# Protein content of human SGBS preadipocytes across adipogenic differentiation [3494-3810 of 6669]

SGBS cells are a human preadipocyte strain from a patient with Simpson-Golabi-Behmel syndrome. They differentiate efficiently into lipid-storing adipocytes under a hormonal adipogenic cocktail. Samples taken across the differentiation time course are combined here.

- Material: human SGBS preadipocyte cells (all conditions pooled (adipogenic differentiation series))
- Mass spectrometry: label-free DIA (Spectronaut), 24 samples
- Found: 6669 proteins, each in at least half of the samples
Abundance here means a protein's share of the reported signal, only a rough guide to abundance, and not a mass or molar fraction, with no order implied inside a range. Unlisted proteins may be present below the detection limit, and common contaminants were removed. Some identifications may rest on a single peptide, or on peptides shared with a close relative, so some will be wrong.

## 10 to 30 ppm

| gene | protein name |
| --- | --- |
| AAMP | Angio-associated migratory cell protein |
| AAR2 | Protein AAR2 homolog |
| AARS2 | Alanine--tRNA ligase, mitochondrial |
| ABCA8 | ABC-type organic anion transporter ABCA8 |
| ABHD4 | (Lyso)-N-acylphosphatidylethanolamine lipase |
| ABI2 | Abl interactor 2 |
| ACBD5 | Acyl-CoA-binding domain-containing protein 5 |
| ACYP2 | Acylphosphatase-2 |
| AFG2A | ATPase family gene 2 protein homolog A |
| AGL | Glycogen debranching enzyme |
| AGO1 | Protein argonaute-1 |
| ALDH5A1 | Succinate-semialdehyde dehydrogenase, mitochondrial |
| ALG13 | UDP-N-acetylglucosamine transferase subunit ALG13 |
| ALG8 | Dolichyl pyrophosphate Glc1Man9GlcNAc2 alpha-1,3-glucosyltransferase |
| ANGPTL2 | Angiopoietin-related protein 2 |
| ANKRD17 | Ankyrin repeat domain-containing protein 17 |
| APLP2 | Amyloid beta precursor like protein 2 |
| APP | Amyloid-beta precursor protein |
| ARAP1 | Arf-GAP with Rho-GAP domain, ANK repeat and PH domain-containing protein 1 |
| ARHGEF18 | Rho guanine nucleotide exchange factor 18 |
| ARHGEF40 | Rho guanine nucleotide exchange factor 40 |
| ARPC1A | Actin-related protein 2/3 complex subunit 1A |
| ASCC3 | Activating signal cointegrator 1 complex subunit 3 |
| ASH2L | Set1/Ash2 histone methyltransferase complex subunit ASH2 |
| ASMTL | Probable bifunctional dTTP/UTP pyrophosphatase/methyltransferase protein |
| ATG3 | Ubiquitin-like-conjugating enzyme ATG3 |
| BECN1 | Beclin-1 |
| BLMH | Bleomycin hydrolase |
| BLOC1S5 | Biogenesis of lysosome-related organelles complex 1 subunit 5 |
| BMS1 | Ribosome biogenesis protein BMS1 homolog |
| BOLA1 | BolA-like protein 1 |
| BRI3 | Membrane protein BRI3 |
| C19orf25 | UPF0449 protein C19orf25 |
| CARD19 | Caspase recruitment domain-containing protein 19 |
| CASP9 | Caspase-9 |
| CBFB | Core-binding factor subunit beta |
| CCDC22 | Coiled-coil domain-containing protein 22 |
| CCDC25 | Coiled-coil domain-containing protein 25 |
| CCNYL1 | Cyclin-Y-like protein 1 |
| CFAP20 | Cilia- and flagella-associated protein 20 |
| CFDP1 | Craniofacial development protein 1 |
| CHORDC1 | Cysteine and histidine-rich domain-containing protein 1 |
| CISD3 | CDGSH iron-sulfur domain-containing protein 3, mitochondrial |
| CLCN7 | H(+)/Cl(-) exchange transporter 7 |
| CLIP2 | CAP-Gly domain-containing linker protein 2 |
| CLMN | Calmin |
| CMIP | C-Maf-inducing protein |
| COMMD4 | COMM domain-containing protein 4 |
| COMMD7 | COMM domain-containing protein 7 |
| COMMD9 | COMM domain-containing protein 9 |
| COQ7 | NADPH-dependent 3-demethoxyubiquinone 3-hydroxylase, mitochondrial |
| COX11 | Cytochrome c oxidase assembly protein COX11, mitochondrial |
| CRELD2 | Protein disulfide isomerase CRELD2 |
| CRIP2 | Cysteine-rich protein 2 |
| CRYZL1 | Quinone oxidoreductase-like protein 1 |
| CSNK1G3 | Casein kinase I isoform gamma-3 |
| CSTF3 | Cleavage stimulation factor subunit 3 |
| CTBP2 | C-terminal-binding protein 2 |
| CUL5 | Cullin-5 |
| DAPK3 | Death-associated protein kinase 3 |
| DCTN5 | Dynactin subunit 5 |
| DCUN1D1 | DCN1-like protein 1 |
| DCUN1D5 | DCN1-like protein 5 |
| DDX18 | ATP-dependent RNA helicase DDX18 |
| DDX56 | Probable ATP-dependent RNA helicase DDX56 |
| DESI1 | Desumoylating isopeptidase 1 |
| DGAT2 | Diacylglycerol O-acyltransferase 2 |
| DHPS | Deoxyhypusine synthase |
| DOHH | Deoxyhypusine hydroxylase |
| DYRK1A | Dual specificity tyrosine-phosphorylation-regulated kinase 1A |
| EFNB1 | Ephrin-B1 |
| EIF2B5 | Translation initiation factor eIF2B subunit epsilon |
| EIF4E2 | Eukaryotic translation initiation factor 4E type 2 |
| ELAC2 | Zinc phosphodiesterase ELAC protein 2 |
| ENSEMBL:ENSBTAP00000025008 | taurus) hypothetical protein |
| ENSG00000285953 | Krev interaction trapped protein 1 |
| EOGT | EGF domain-specific O-linked N-acetylglucosamine transferase |
| EPX | Eosinophil peroxidase |
| EWSR1 | RNA-binding protein EWS |
| EXOC8 | Exocyst complex component 8 |
| EXOSC2 | Exosome complex component RRP4 |
| EXOSC4 | Exosome complex component RRP41 |
| FADD | FAS-associated death domain protein |
| FADS2 | Acyl-CoA 6-desaturase |
| FAM114A2 | Protein FAM114A2 |
| FAM136A | Protein FAM136A |
| FAM20B | Glycosaminoglycan xylosylkinase |
| FAM8A1 | Protein FAM8A1 |
| FAM91A1 | Protein FAM91A1 |
| FBLIM1 | Filamin-binding LIM protein 1 |
| FBXL20 | F-box/LRR-repeat protein 20 |
| FBXO22 | F-box only protein 22 |
| FEZ2 | Fasciculation and elongation protein zeta-2 |
| FHIP2A | FHF complex subunit HOOK interacting protein 2A |
| FN3K | Fructosamine-3-kinase |
| FSHR | Follicle-stimulating hormone receptor |
| FUS | RNA-binding protein FUS |
| FXR2 | RNA-binding protein FXR2 |
| GALNT1 | Polypeptide N-acetylgalactosaminyltransferase 1 |
| GALNT6 | Polypeptide N-acetylgalactosaminyltransferase 6 |
| GATB | Glutamyl-tRNA(Gln) amidotransferase subunit B, mitochondrial |
| GCAT | 2-amino-3-ketobutyrate coenzyme A ligase, mitochondrial |
| GCC1 | GRIP and coiled-coil domain-containing protein 1 |
| GGCX | Vitamin K-dependent gamma-carboxylase |
| GGPS1 | Geranylgeranyl pyrophosphate synthase |
| GIGYF2 | GRB10-interacting GYF protein 2 |
| GIPC1 | PDZ domain-containing protein GIPC1 |
| GIT1 | ARF GTPase-activating protein GIT1 |
| GMDS | GDP-mannose 4,6 dehydratase |
| GNL1 | Guanine nucleotide-binding protein-like 1 |
| GOLGA7 | Golgin subfamily A member 7 |
| GPKOW | G-patch domain and KOW motifs-containing protein |
| GPR107 | Protein GPR107 |
| GRSF1 | G-rich sequence factor 1 |
| GSK3B | Glycogen synthase kinase-3 beta |
| GSPT2 | Eukaryotic peptide chain release factor GTP-binding subunit ERF3B |
| GULP1 | PTB domain-containing engulfment adapter protein 1 |
| GYPC | Glycophorin-C |
| HDHD3 | Haloacid dehalogenase-like hydrolase domain-containing protein 3 |
| HMCN1 | Hemicentin-1 |
| HOOK2 | Protein Hook homolog 2 |
| HPCAL1 | Hippocalcin-like protein 1 |
| IGF2BP1 | Insulin-like growth factor 2 mRNA-binding protein 1 |
| IMP3 | U3 small nucleolar ribonucleoprotein protein IMP3 |
| INPPL1 | Phosphatidylinositol 3,4,5-trisphosphate 5-phosphatase 2 |
| IQSEC1 | IQ motif and SEC7 domain-containing protein 1 |
| IRAK1 | Interleukin-1 receptor-associated kinase 1 |
| IRF2BP1 | Interferon regulatory factor 2-binding protein 1 |
| ITGA11 | Integrin alpha-11 |
| ITGB3 | Integrin beta-3 |
| ITPRID2 | Protein ITPRID2 |
| JAK1 | Tyrosine-protein kinase JAK1 |
| KCT2 | Keratinocyte-associated transmembrane protein 2 |
| KIAA1217 | Sickle tail protein homolog |
| KRAS | GTPase KRas |
| L2HGDH | L-2-hydroxyglutarate dehydrogenase, mitochondrial |
| LOXL1 | Lysyl oxidase homolog 1 |
| LRRFIP2 | Leucine-rich repeat flightless-interacting protein 2 |
| LSM14A | Protein LSM14 homolog A |
| LUC7L3 | Luc7-like protein 3 |
| LYRM1 | LYR motif-containing protein 1 |
| LYRM4 | LYR motif-containing protein 4 |
| MANEA | Glycoprotein endo-alpha-1,2-mannosidase |
| MARK2 | Serine/threonine-protein kinase MARK2 |
| METTL26 | Methyltransferase-like 26 |
| MIOS | GATOR2 complex protein MIOS |
| MON2 | Protein MON2 homolog |
| MRPL32 | Large ribosomal subunit protein bL32m |
| MTARC1 | Mitochondrial amidoxime-reducing component 1 |
| MTFP1 | Mitochondrial fission process protein 1 |
| MTG1 | Mitochondrial ribosome-associated GTPase 1 |
| MTHFS | 5-formyltetrahydrofolate cyclo-ligase |
| MVK | Mevalonate kinase |
| MXRA7 | Matrix-remodeling-associated protein 7 |
| MYO1D | Unconventional myosin-Id |
| MYO9B | Unconventional myosin-IXb |
| NAT10 | RNA cytidine acetyltransferase |
| NAXD | ATP-dependent (S)-NAD(P)H-hydrate dehydratase |
| NBN | Nibrin |
| NCDN | Neurochondrin |
| NCKIPSD | NCK-interacting protein with SH3 domain |
| NKIRAS2 | NF-kappa-B inhibitor-interacting Ras-like protein 2 |
| NOMO1 | BOS complex subunit NOMO1 |
| NOP10 | H/ACA ribonucleoprotein complex subunit 3 |
| NOPCHAP1 | NOP protein chaperone 1 |
| NR3C1 | Glucocorticoid receptor |
| NRF1 | Nuclear respiratory factor 1 |
| NRM | Nurim |
| NSUN4 | 5-cytosine rRNA methyltransferase NSUN4 |
| NT5DC2 | 5'-nucleotidase domain-containing protein 2 |
| NUDT1 | Oxidized purine nucleoside triphosphate hydrolase |
| NUFIP2 | FMR1-interacting protein NUFIP2 |
| NUMB | Protein numb homolog |
| NUP188 | Nucleoporin NUP188 |
| NUP205 | Nuclear pore complex protein Nup205 |
| NUP214 | Nuclear pore complex protein Nup214 |
| NUP50 | Nuclear pore complex protein Nup50 |
| NUP54 | Nucleoporin p54 |
| NXF1 | Nuclear RNA export factor 1 |
| OSBPL9 | Oxysterol-binding protein-related protein 9 |
| OXA1L | Mitochondrial inner membrane protein OXA1L |
| PACSIN3 | Protein kinase C and casein kinase substrate in neurons protein 3 |
| PARP9 | Protein mono-ADP-ribosyltransferase PARP9 |
| PARS2 | Probable proline--tRNA ligase, mitochondrial |
| PCNP | PEST proteolytic signal-containing nuclear protein |
| PDK2 | [Pyruvate dehydrogenase (acetyl-transferring)] kinase isozyme 2, mitochondrial |
| PDPK1 | 3-phosphoinositide-dependent protein kinase 1 |
| PDSS2 | All trans-polyprenyl-diphosphate synthase PDSS2 |
| PDXP | Chronophin |
| PEX5 | Peroxisomal targeting signal 1 receptor |
| PHKG2 | Phosphorylase b kinase gamma catalytic chain, liver/testis isoform |
| PHYKPL | 5-phosphohydroxy-L-lysine phospho-lyase |
| PIP5K1C | Phosphatidylinositol 4-phosphate 5-kinase type-1 gamma |
| PLAAT3 | Phospholipase A and acyltransferase 3 |
| PLAUR | Urokinase plasminogen activator surface receptor |
| PNKD | Probable thioesterase PNKD |
| PODN | Podocan |
| POFUT2 | GDP-fucose protein O-fucosyltransferase 2 |
| POLR1C | DNA-directed RNA polymerases I and III subunit RPAC1 |
| POLR2J | DNA-directed RNA polymerase II subunit RPB11-a |
| PORCN | Protein-serine O-palmitoleoyltransferase porcupine |
| PPP1R8 | Nuclear inhibitor of protein phosphatase 1 |
| PPP3CB | Serine/threonine-protein phosphatase 2B catalytic subunit beta isoform |
| PPP6C | Serine/threonine-protein phosphatase 6 catalytic subunit |
| PRCC | Proline-rich protein PRCC |
| PRMT5 | Protein arginine N-methyltransferase 5 |
| PRNP | Major prion protein |
| PRPF3 | U4/U6 small nuclear ribonucleoprotein Prp3 |
| PRPSAP2 | Phosphoribosyl pyrophosphate synthase-associated protein 2 |
| PSEN1 | Presenilin-1 |
| PSMB10 | Proteasome subunit beta type-10 |
| PTK7 | Inactive tyrosine-protein kinase 7 |
| QNG1 | Queuosine 5'-phosphate N-glycosylase/hydrolase |
| RAB12 | Ras-related protein Rab-12 |
| RAB24 | Ras-related protein Rab-24 |
| RAB3GAP1 | Rab3 GTPase-activating protein catalytic subunit |
| RACGAP1 | Rac GTPase-activating protein 1 |
| RAI14 | Ankycorbin |
| RANBP10 | Ran-binding protein 10 |
| RAPGEF2 | Isoform of Q9Y4G8, Cyclic nucleotide ras GEF |
| RBM42 | RNA-binding protein 42 |
| RBMS1 | RNA-binding motif, single-stranded-interacting protein 1 |
| REEP3 | Receptor expression-enhancing protein 3 |
| RETREG2 | Reticulophagy regulator 2 |
| RINT1 | RAD50-interacting protein 1 |
| RNF126 | E3 ubiquitin-protein ligase RNF126 |
| RPA2 | Replication protein A 32 kDa subunit |
| RPP30 | Ribonuclease P protein subunit p30 |
| RSL24D1 | Probable ribosome biogenesis protein RLP24 |
| RTCA | RNA 3'-terminal phosphate cyclase |
| S100A3 | Protein S100-A3 |
| SART1 | U4/U6.U5 tri-snRNP-associated protein 1 |
| SCUBE3 | Signal peptide, CUB and EGF-like domain-containing protein 3 |
| SDSL | Serine dehydratase-like |
| SEC63 | Translocation protein SEC63 homolog |
| SELENOM | Selenoprotein M |
| SEPHS2 | Selenide, water dikinase 2 |
| SESN2 | Sestrin-2 |
| SF3B5 | Splicing factor 3B subunit 5 |
| SF3B6 | Splicing factor 3B subunit 6 |
| SH3BP5L | SH3 domain-binding protein 5-like |
| SH3D19 | SH3 domain-containing protein 19 |
| SLAIN2 | SLAIN motif-containing protein 2 |
| SLC25A16 | Solute carrier family 25 member 16 |
| SLC2A1 | Solute carrier family 2, facilitated glucose transporter member 1 |
| SLC2A6 | Solute carrier family 2, facilitated glucose transporter member 6 |
| SLC30A9 | Proton-coupled zinc antiporter SLC30A9, mitochondrial |
| SLC35B1 | Solute carrier family 35 member B1 |
| SLC39A10 | Zinc transporter ZIP10 |
| SLC44A2 | Choline transporter-like protein 2 |
| SLC67A1 | Solute carrier family 67 member A1 |
| SMAD2 | Mothers against decapentaplegic homolog 2 |
| SMAD4 | Mothers against decapentaplegic homolog 4 |
| SMAP2 | Stromal membrane-associated protein 2 |
| SMC4 | Structural maintenance of chromosomes protein 4 |
| SORD | Sorbitol dehydrogenase |
| SOS1 | Son of sevenless homolog 1 |
| SPART | Spartin |
| SPG21 | Maspardin |
| SSH3 | Protein phosphatase Slingshot homolog 3 |
| SSU72 | RNA polymerase II subunit A C-terminal domain phosphatase SSU72 |
| STK24 | Serine/threonine-protein kinase 24 |
| STK3 | Serine/threonine-protein kinase 3 |
| STRN4 | Striatin-4 |
| SUN1 | SUN domain-containing protein 1 |
| SUN2 | SUN domain-containing protein 2 |
| SURF1 | Surfeit locus protein 1 |
| SYNC | Syncoilin |
| SYNPO2 | Synaptopodin-2 |
| TAP2 | Antigen peptide transporter 2 |
| TARDBP | TAR DNA-binding protein 43 |
| TBCEL | Tubulin-specific chaperone cofactor E-like protein |
| TBRG4 | FAST kinase domain-containing protein 4 |
| TENM3 | Teneurin-3 |
| TFB2M | Dimethyladenosine transferase 2, mitochondrial |
| THNSL1 | Threonine synthase-like 1 |
| THOC3 | THO complex subunit 3 |
| TIMM10B | Mitochondrial import inner membrane translocase subunit Tim10 B |
| TJP2 | Tight junction protein 2 |
| TLE3 | Transducin-like enhancer protein 3 |
| TMEM119 | Transmembrane protein 119 |
| TMEM135 | Transmembrane protein 135 |
| TMEM223 | Transmembrane protein 223 |
| TNFAIP2 | Tumor necrosis factor alpha-induced protein 2 |
| TNPO2 | Transportin-2 |
| TOM1L2 | TOM1-like protein 2 |
| TOP1MT | DNA topoisomerase I, mitochondrial |
| TOR1AIP2 | Torsin-1A-interacting protein 2 |
| TOR1B | Torsin-1B |
| TPP1 | Tripeptidyl-peptidase 1 |
| TRA2B | Transformer-2 protein homolog beta |
| TRIM22 | E3 ubiquitin-protein ligase TRIM22 |
| TRIP11 | Thyroid receptor-interacting protein 11 |
| TSC22D4 | TSC22 domain family protein 4 |
| TSPAN14 | Tetraspanin-14 |
| TSPAN6 | Tetraspanin-6 |
| TSR2 | Pre-rRNA-processing protein TSR2 homolog |
| TXNRD2 | Thioredoxin reductase 2, mitochondrial |
| UACA | Uveal autoantigen with coiled-coil domains and ankyrin repeats |
| UBA2 | SUMO-activating enzyme subunit 2 |
| UBAC2 | Ubiquitin-associated domain-containing protein 2 |
| UCKL1 | Uridine-cytidine kinase-like 1 |
| UCP1 | Mitochondrial brown fat uncoupling protein 1 |
| USP19 | Ubiquitin carboxyl-terminal hydrolase 19 |
| USP24 | Ubiquitin carboxyl-terminal hydrolase 24 |
| USP39 | Ubiquitin carboxyl-terminal hydrolase 39 |
| VAT1L | Synaptic vesicle membrane protein VAT-1 homolog-like |
| VHL | von Hippel-Lindau disease tumor suppressor |
| WBP11 | WW domain-binding protein 11 |
| WDR43 | WD repeat-containing protein 43 |
| WDR46 | WD repeat-containing protein 46 |
| WDR7 | WD repeat-containing protein 7 |
| WDR82 | WD repeat-containing protein 82 |
| WLS | Protein wntless homolog |
| YIF1B | Protein YIF1B |
| ZNG1C/ZNG1E/ZNG1B/… | Zinc-regulated GTPase metalloprotein activator 1C |
| ZSWIM8 | Zinc finger SWIM domain-containing protein 8 |